Title: CTH (Cystathionine gamma-lyase) in Bos taurus

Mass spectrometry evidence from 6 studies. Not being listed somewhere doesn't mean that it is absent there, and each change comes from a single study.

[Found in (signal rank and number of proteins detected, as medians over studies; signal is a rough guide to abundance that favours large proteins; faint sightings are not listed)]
- oocytes | no. 310 of 840 (1 study)
- MDBK cells | no. 880 of 3100 (1 study)
- MDBK cells (Bos taurus with Caprine alphaherpesvirus 1) | no. 930 of 3100 (1 study)
- submandibular gland | no. 1200 of 3100 (1 study)
- blastocyst | no. 1200 of 2300 (1 study)
- granulosa cells | no. 2200 of 4100 (1 study)

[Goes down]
- small extracellular vesicles isolated by ultracentrifugation from foetal bovine serum | heat inactivation after EV depletion vs heat inactivation before EV depletion | 1.7× (n=3)